## Plasmodium falciparum Chloroquine resistance transporter (CRT) [Q8IBZ9]

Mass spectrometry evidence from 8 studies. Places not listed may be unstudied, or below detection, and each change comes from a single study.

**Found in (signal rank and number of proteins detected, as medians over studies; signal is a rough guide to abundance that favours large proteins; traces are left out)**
- cultured cells	no. 460 of 3800 (2 studies, 290 to 630)
- asexual blood stage (Plasmodium falciparum with Homo sapiens)	no. 860 of 5900 (1 study)
- gametocytes	no. 740 of 3300 (2 studies, 180 to 1300)
- ookinetes	no. 480 of 1400 (1 study)
- stage V gametocytes	no. 1100 of 2300 (1 study)

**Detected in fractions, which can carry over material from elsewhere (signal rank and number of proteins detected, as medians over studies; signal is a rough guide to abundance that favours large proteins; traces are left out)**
- gametocytes, 35-45% sucrose fraction	no. 270 of 1700 (1 study)
- gametocytes, 25-35% sucrose fraction	no. 300 of 1600 (1 study)
- gametocytes, 45-60% sucrose fraction	no. 310 of 1700 (1 study)

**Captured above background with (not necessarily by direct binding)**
- PhIL1-BirA-GFP with biotin vs wild-type 3D7 with biotin — streptavidin pull-downs from Plasmodium falciparum PfPhIL1-BirA-GFP blood-stage parasites vs streptavidin pull-downs from Plasmodium falciparum 3D7 blood-stage parasites — 2.5x (n=2)